**Human herpesvirus 1 RIR2, Ribonucleoside-diphosphate reductase small subunit**

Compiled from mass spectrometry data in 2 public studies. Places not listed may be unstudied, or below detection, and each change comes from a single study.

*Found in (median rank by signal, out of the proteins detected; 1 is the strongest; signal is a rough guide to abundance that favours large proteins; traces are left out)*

mature monocyte-derived dendritic cells (Homo sapiens with human herpesvirus 2)  rank 310 of 3800 (1 study)
monocyte-derived mature dendritic cells (Homo sapiens with Human alphaherpesvirus 2)  rank 310 of 3900 (1 study)
monocyte-derived mature dendritic cells (Homo sapiens with Human alphaherpesvirus 1)  rank 690 of 3900 (1 study)
mature monocyte-derived dendritic cells (Homo sapiens with human herpesvirus 1)  rank 720 of 3800 (1 study)
iPSC-derived neurons (Homo sapiens with Human alphaherpesvirus 1)  rank 2800 of 8400 (1 study)

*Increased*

human iPSC-derived (KOLF2.1J) neurons differentiated for 21 days; HSV-1 (MOI 0.1, 5 days) vs mock infection: 22x (n=3)
human iPSC-derived (KOLF2.1J) neurons differentiated for 21 days; HSV-1 (MOI 1, 5 days) vs mock infection: 24x (n=3)
human iPSC-derived (KOLF2.1J) neurons differentiated for 21 days; HSV-1 (MOI 5, 5 days) vs mock infection: 19x (n=3)
monocyte-derived mature dendritic cells generated in culture from human blood; HSV-1 infection (8 h) vs mock infection: 21x (n=3)
monocyte-derived mature dendritic cells generated in culture from human blood; HSV-2 infection (8 h) vs mock infection: 50x (n=3)